NCU02602 (DUF1909-domain-containing protein), Neurospora crassa

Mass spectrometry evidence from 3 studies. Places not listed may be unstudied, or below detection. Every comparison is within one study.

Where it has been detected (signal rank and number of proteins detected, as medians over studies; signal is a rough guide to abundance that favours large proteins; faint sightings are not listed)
- cultured cells	rank 1300 of 3200 (2 studies, 1100 to 1500)
- mycelium	rank 2000 of 3600 (1 study)
- conidia	rank 2300 of 3600 (1 study)